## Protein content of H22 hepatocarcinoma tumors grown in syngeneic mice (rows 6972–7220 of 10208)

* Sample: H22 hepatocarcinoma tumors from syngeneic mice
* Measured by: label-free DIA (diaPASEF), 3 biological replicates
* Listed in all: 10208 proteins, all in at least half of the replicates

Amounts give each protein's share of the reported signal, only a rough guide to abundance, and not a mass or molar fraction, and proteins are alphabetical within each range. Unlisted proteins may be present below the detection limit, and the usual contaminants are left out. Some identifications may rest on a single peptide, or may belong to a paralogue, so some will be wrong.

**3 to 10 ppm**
gene	accession	name
Acd	Q5EE38	Adrenocortical dysplasia protein
Acss1	Q99NB1	Acetyl-coenzyme A synthetase 2-like, mitochondrial
Adamts1	P97857	A disintegrin and metalloproteinase with thrombospondin motifs 1
Aff4	Q9ESC8	AF4/FMR2 family member 4
Aktip	Q64362	AKT-interacting protein
Aldh1a3	Q9JHW9	Retinaldehyde dehydrogenase 3
Alkbh6	Q8K2U2	Probable RNA/DNA demethylase ALKBH6
Als2	Q920R0	Alsin
Ankrd10	Q99LW0	Ankyrin repeat domain-containing protein 10
Ano1	Q8BHY3	Anoctamin-1
Antkmt	Q501J2	Adenine nucleotide translocase lysine N-methyltransferase
Ap4s1	Q9WVL1	AP-4 complex subunit sigma-1
Arhgap12	Q8C0D4	Rho GTPase-activating protein 12
Arhgap27	A2AB59	Rho GTPase-activating protein 27
Arhgef10l	A2AWP8	Rho guanine nucleotide exchange factor 10-like protein
Arhgef17	Q80U35	Rho guanine nucleotide exchange factor 17
Arhgef28	P97433	Rho guanine nucleotide exchange factor 28
Arl10	Q9QXJ4	ADP-ribosylation factor-like protein 10
Arl6ip4	Q9JM93	ADP-ribosylation factor-like protein 6-interacting protein 4
Arxes1/Arxes2	C0HK79	Adipocyte-related X-chromosome expressed sequence 1
Aspg	A0JNU3	60 kDa lysophospholipase
B1ARW8	B1ARW8	Uncharacterized protein C1orf122 homolog
Banp	Q8VBU8	Protein BANP
Baz2b	A2AUY4	Bromodomain adjacent to zinc finger domain protein 2B
Bcl2l11	O54918	Bcl-2-like protein 11
Bloc1s2	Q9CWG9	Biogenesis of lysosome-related organelles complex 1 subunit 2
Bscl2	Q9Z2E9	Seipin
Bud23	Q9CY21	18S rRNA (guanine-N(7))-methyltransferase
C1s2	Q8CFG8	Complement C1s-1 subcomponent
C2cd2l	Q80X80	Phospholipid transfer protein C2CD2L
Caskin2	Q8VHK1	Caskin-2
Cav3	P51637	Caveolin-3
Cavin2	Q63918	Caveolae-associated protein 2
Ccdc158	Q8CDI6	Coiled-coil domain-containing protein 158
Ccdc85c	E9Q6B2	Coiled-coil domain-containing protein 85C
Ccl9	P51670	C-C motif chemokine 9
Ccnl2	Q9JJA7	Cyclin-L2
Ccny	Q8BGU5	Cyclin-Y
Cd72	P21855	B-cell differentiation antigen CD72
Cdc6	O89033	Cell division control protein 6 homolog
CEFIP	D3Z1D3	Cardiac-enriched FHL2-interacting protein
Cenpx	Q8C4X1	Centromere protein X
Cep76	Q0VEJ0	Centrosomal protein of 76 kDa
Cgn	P59242	Cingulin
Chd1l	Q9CXF7	Chromodomain-helicase-DNA-binding protein 1-like
Chmp4c	Q9D7F7	Charged multivesicular body protein 4c
Ciao2a	Q9DCL2	Cytosolic iron-sulfur assembly component 2A
Cir1	Q9DA19	Corepressor interacting with RBPJ 1
Clcn5	Q9WVD4	H(+)/Cl(-) exchange transporter 5
Clk1	P22518	Dual specificity protein kinase CLK1
Coq8a	Q60936	Atypical kinase COQ8A, mitochondrial
Coro2a	Q8C0P5	Coronin-2A
Cramp1	Q6PG95	Protein cramped-like
Cth	Q8VCN5	Cystathionine gamma-lyase
Ctnna2	Q61301	Catenin alpha-2
Ctns	P57757	Cystinosin
Cyfip2	Q5SQX6	Cytoplasmic FMR1-interacting protein 2
Cyp2f2	P33267	Cytochrome P450 2F2
D8Ertd738e	Q8R1F0	Leydig cell tumor 10 kDa protein homolog
Dcaf15	Q6PFH3	DDB1- and CUL4-associated factor 15
Dcaf6	Q9DC22	DDB1- and CUL4-associated factor 6
Ddx28	Q9CWT6	Probable ATP-dependent RNA helicase DDX28
Dennd1b	Q3U1T9	DENN domain-containing protein 1B
Dennd2a	Q8C4S8	DENN domain-containing protein 2A
Dennd4b	Q3U1Y4	DENN domain-containing protein 4B
Desi1	Q9CQT7	Desumoylating isopeptidase 1
Dgkz	Q80UP3	Diacylglycerol kinase zeta
Dipk1a	Q9D6I7	Divergent protein kinase domain 1A
Dnah3	Q8BW94	Dynein axonemal heavy chain 3
Dnajb2	Q9QYI5	DnaJ homolog subfamily B member 2
Dnm3	Q8BZ98	Dynamin-3
Donson	Q9QXP4	Protein downstream neighbor of Son
Dse	Q8BLI4	Dermatan-sulfate epimerase
Dus2	Q9D7B1	tRNA-dihydrouridine(20) synthase [NAD(P)+]-like
Dync2i2	Q5U4F6	Cytoplasmic dynein 2 intermediate chain 2
Eif4e3	Q9DBB5	Eukaryotic translation initiation factor 4E type 3
Eif4ebp1	Q60876	Eukaryotic translation initiation factor 4E-binding protein 1
Eif4enif1	Q9EST3	Eukaryotic translation initiation factor 4E transporter
Epb41l1	Q9Z2H5	Band 4.1-like protein 1
Etnk1	Q9D4V0	Ethanolamine kinase 1
Eurl	Q9D7G4	Protein EURL homolog
Fads3	Q9JJE7	Fatty acid desaturase 3
Fam118a	Q91YN1	Protein FAM118A
Fap	P97321	Prolyl endopeptidase FAP
Fastkd5	Q7TMV3	FAST kinase domain-containing protein 5, mitochondrial
Fbn2	Q61555	Fibrillin-2
Filip1l	Q6P6L0	Filamin A-interacting protein 1-like
Foxp1	P58462	Forkhead box protein P1
Gatad1	Q920S3	GATA zinc finger domain-containing protein 1
Gchfr	P99025	GTP cyclohydrolase 1 feedback regulatory protein
Gcnt1	Q09324	Beta-1,3-galactosyl-O-glycosyl-glycoprotein beta-1,6-N-acetylglucosaminyltransferase
Get1	Q8K0D7	Guided entry of tail-anchored proteins factor 1
Gpatch4	Q3TFK5	G patch domain-containing protein 4
Gpc4	P51655	Glypican-4
Gvin1	Q80SU7	Interferon-induced very large GTPase 1
Gzme	P08884	Granzyme E
Hmg20b	Q9Z104	SWI/SNF-related matrix-associated actin-dependent regulator of chromatin subfamily E member 1-related
Homer3	Q99JP6	Homer protein homolog 3
Hyal2	O35632	Hyaluronidase-2
Il1rl1	P14719	Interleukin-1 receptor-like 1
Ing5	Q9D8Y8	Inhibitor of growth protein 5
Ints15	Q8BGA7	Integrator complex subunit 15
Ireb2	Q811J3	Iron-responsive element-binding protein 2
Itpr2	Q9Z329	Inositol 1,4,5-trisphosphate-gated calcium channel ITPR2
Kansl3	A2RSY1	KAT8 regulatory NSL complex subunit 3
Kat2a	Q9JHD2	Histone acetyltransferase KAT2A
Katnal1	Q8K0T4	Katanin p60 ATPase-containing subunit A-like 1
Kctd9	Q80UN1	BTB/POZ domain-containing protein KCTD9
Klhl42	Q8BFQ9	Kelch-like protein 42
Kmt2a	P55200	Histone-lysine N-methyltransferase 2A
Lgalsl	Q8VED9	Galectin-related protein
Lin54	Q571G4	Protein lin-54 homolog
Ly6i	Q9WU67	Lymphocyte antigen 6I
Ly9	Q01965	T-lymphocyte surface antigen Ly-9
Lztr1	Q9CQ33	Leucine-zipper-like transcriptional regulator 1
Mad2l2	Q9D752	Mitotic spindle assembly checkpoint protein MAD2B
Mapkap1	Q8BKH7	Target of rapamycin complex 2 subunit MAPKAP1
Mbtd1	Q6P5G3	MBT domain-containing protein 1
Mcm10	Q0VBD2	Protein MCM10 homolog
Mea1	Q64327	Male-enhanced antigen 1
Mettl25b	Q8BZG5	Methyltransferase-like protein 25B
Mocos	Q14CH1	Molybdenum cofactor sulfurase
Mpp2	Q9WV34	MAGUK p55 subfamily member 2
Mrpl34	Q99N91	Large ribosomal subunit protein bL34m
Myo10	F8VQB6	Unconventional myosin-X
Myom1	Q62234	Myomesin-1
N4bp1	Q6A037	NEDD4-binding protein 1
Nab1	Q61122	NGFI-A-binding protein 1
Naip2	Q9QUK4	Baculoviral IAP repeat-containing protein 1b
Nfkbib	Q60778	NF-kappa-B inhibitor beta
Nme6	O88425	Nucleoside diphosphate kinase 6
Nr2c2	P49117	Nuclear receptor subfamily 2 group C member 2
Nsrp1	Q5NCR9	Nuclear speckle splicing regulatory protein 1
Nt5c3b	Q3UFY7	7-methylguanosine phosphate-specific 5'-nucleotidase
Otud5	Q3U2S4	OTU domain-containing protein 5
P01654	P01654	Ig kappa chain V-III region PC 2880/PC 1229
Pask	Q8CEE6	PAS domain-containing serine/threonine-protein kinase
Pdf	S4R2K0	Peptide deformylase, mitochondrial
Pdzrn3	Q69ZS0	E3 ubiquitin-protein ligase PDZRN3
Phf1	Q9Z1B8	PHD finger protein 1
Phka2	Q8BWJ3	Phosphorylase b kinase regulatory subunit alpha, liver isoform
Phlda1	Q62392	Pleckstrin homology-like domain family A member 1
Pigl	Q5SX19	N-acetylglucosaminyl-phosphatidylinositol de-N-acetylase
Pigx	Q99LV7	GPI alpha-1,4-mannosyltransferase I, stabilizing subunit
Pik3r6	Q3U6Q4	Phosphoinositide 3-kinase regulatory subunit 6
Pkd2	O35245	Polycystin-2
Plcl2	Q8K394	Inactive phospholipase C-like protein 2
Plekhb2	Q9QZC7	Pleckstrin homology domain-containing family B member 2
Plxna2	P70207	Plexin-A2
Pnisr	A2AJT4	Arginine/serine-rich protein PNISR
Pnpla2	Q8BJ56	Patatin-like phospholipase domain-containing protein 2
Polr1h	Q791N7	DNA-directed RNA polymerase I subunit RPA12
Polr2m	Q6P6I6	DNA-directed RNA polymerase II subunit GRINL1A
Ppm1f	Q8CGA0	Protein phosphatase 1F
Prelid1	Q8R107	PRELI domain-containing protein 1, mitochondrial
Prepl	Q8C167	Prolyl endopeptidase-like
Prkx	Q922R0	cAMP-dependent protein kinase catalytic subunit PRKX
Proc	P33587	Vitamin K-dependent protein C
Prx	O55103	Periaxin
Prxl2a	Q9CYH2	Peroxiredoxin-like 2A
Ptpn7	Q8BUM3	Tyrosine-protein phosphatase non-receptor type 7
Ptprm	P28828	Receptor-type tyrosine-protein phosphatase mu
Pyroxd2	Q3U4I7	Pyridine nucleotide-disulfide oxidoreductase domain-containing protein 2
Q91WD4	Q91WD4	UPF0415 protein C7orf25 homolog
Q91WE4	Q91WE4	UPF0729 protein C18orf32 homolog
Qser1	A0A338P6K9	Glutamine and serine-rich protein 1
R3hdm4	Q4VBF2	R3H domain-containing protein 4
Rab2b	P59279	Ras-related protein Rab-2B
Rab3a	P63011	Ras-related protein Rab-3A
Rab3b	Q9CZT8	Ras-related protein Rab-3B
Rab40c	Q8VHQ4	Ras-related protein Rab-40C
Rab6b	P61294	Ras-related protein Rab-6B
Rbm47	Q91WT8	RNA-binding protein 47
Rcbtb2	Q99LJ7	RCC1 and BTB domain-containing protein 2
Rdh12	Q8BYK4	Retinol dehydrogenase 12
Rell1	Q8K2J7	RELT-like protein 1
Retreg2	Q6NS82	Reticulophagy regulator 2
Rhd	Q8CF94	Blood group Rh(D) polypeptide
Ripk2	P58801	Receptor-interacting serine/threonine-protein kinase 2
Rnf181	Q9CY62	E3 ubiquitin-protein ligase RNF181
Rpe	Q8VEE0	Ribulose-phosphate 3-epimerase
Samd4a	Q8CBY1	Protein Smaug homolog 1
Sardh	Q99LB7	Sarcosine dehydrogenase, mitochondrial
Scimp	Q3UU41	SLP adapter and CSK-interacting membrane protein
Setd2	E9Q5F9	Histone-lysine N-methyltransferase SETD2
Sgo2a	Q7TSY8	Shugoshin 2A
Shld1	Q9D112	Shieldin complex subunit 1
Shprh	Q7TPQ3	E3 ubiquitin-protein ligase SHPRH
Sinhcaf	Q8C8M1	SIN3-HDAC complex-associated factor
Sipa1l3	G3X9J0	Signal-induced proliferation-associated 1-like protein 3
Ski	Q60698	Ski oncogene
Skp2	Q9Z0Z3	S-phase kinase-associated protein 2
Slc25a32	Q8BMG8	Solute carrier family 25 member 32
Slc35b3	Q922Q5	Adenosine 3'-phospho 5'-phosphosulfate transporter 2
Slc38a9	Q8BGD6	Neutral amino acid transporter 9
Slc9a9	Q8BZ00	Sodium/hydrogen exchanger 9
Smim7	Q5RKS2	Small integral membrane protein 7
Sorcs2	Q9EPR5	VPS10 domain-containing receptor SorCS2
Sort1	Q6PHU5	Sortilin
Spi1	P17433	Transcription factor PU.1
Spp1	P10923	Osteopontin
St3gal4	Q91Y74	CMP-N-acetylneuraminate-beta-galactosamide-alpha-2,3-sialyltransferase 4
Stfa1	P35175	Stefin-1
Szt2	A2A9C3	KICSTOR complex protein SZT2
Tab2	Q99K90	TGF-beta-activated kinase 1 and MAP3K7-binding protein 2
Tanc2	A2A690	Protein TANC2
Tank	P70347	TRAF family member-associated NF-kappa-B activator
Tfcp2	Q9ERA0	Alpha-globin transcription factor CP2
Them4	Q3UUI3	Acyl-coenzyme A thioesterase THEM4
Thsd1	Q9JM61	Thrombospondin type-1 domain-containing protein 1
Tlk1	Q8C0V0	Serine/threonine-protein kinase tousled-like 1
Tll1	Q62381	Tolloid-like protein 1
Tm7sf3	Q9CRG1	Transmembrane 7 superfamily member 3
Tmem126b	Q9D1R1	Complex I assembly factor TMEM126B, mitochondrial
Tmem154	Q8C4Q9	Transmembrane protein 154
Tmem176a	Q9DCS1	Transmembrane protein 176A
Tmem184b	Q8BG09	Transmembrane protein 184B
Tmprss7	Q8BIK6	Transmembrane protease serine 7
Tnfrsf22	Q9ER62	Tumor necrosis factor receptor superfamily member 22
Tnfrsf23	Q9ER63	Tumor necrosis factor receptor superfamily member 23
Tns4	Q8BZ33	Tensin-4
Trak1	Q6PD31	Trafficking kinesin-binding protein 1
Trappc14	Q3UTZ3	Trafficking protein particle complex subunit 14
Trim12a	Q99PQ1	Tripartite motif-containing protein 12A
Trim36	Q80WG7	E3 ubiquitin-protein ligase Trim36
Tsc22d3	Q9Z2S7	TSC22 domain family protein 3
Tsku	Q8CBR6	Tsukushi
Ttc17	E9PVB5	Tetratricopeptide repeat protein 17
Tubgcp4	Q9D4F8	Gamma-tubulin complex component 4
Tyk2	Q9R117	Non-receptor tyrosine-protein kinase TYK2
Ubr3	Q5U430	E3 ubiquitin-protein ligase UBR3
Unkl	Q5FWH2	Putative E3 ubiquitin-protein ligase UNKL
Uqcc4	Q6RUT7	Ubiquinol-cytochrome c reductase complex assembly factor 4
Vgll4	Q80V24	Transcription cofactor vestigial-like protein 4
Vmac	Q8BP01	Vimentin-type intermediate filament-associated coiled-coil protein
Vps8	Q0P5W1	Vacuolar protein sorting-associated protein 8 homolog
Vwf	Q8CIZ8	von Willebrand factor
Wdfy3	Q6VNB8	WD repeat and FYVE domain-containing protein 3
Xlr	P05531	X-linked lymphocyte-regulated protein PM1
Xylt2	Q9EPL0	Xylosyltransferase 2
Zbtb33	Q8BN78	Transcriptional regulator Kaiso
Zdhhc4	Q9D6H5	Palmitoyltransferase ZDHHC4
Zfand6	Q9DCH6	AN1-type zinc finger protein 6
Zfyve19	Q9DAZ9	Abscission/NoCut checkpoint regulator
Znf148	Q61624	Zinc finger protein 148
Znf277	E9Q6D6	Zinc finger protein 277
Znf431	E9QAG8	Zinc finger protein 431
Znf787	Q8BIF9	Zinc finger protein 787
Znrf2	Q71FD5	E3 ubiquitin-protein ligase ZNRF2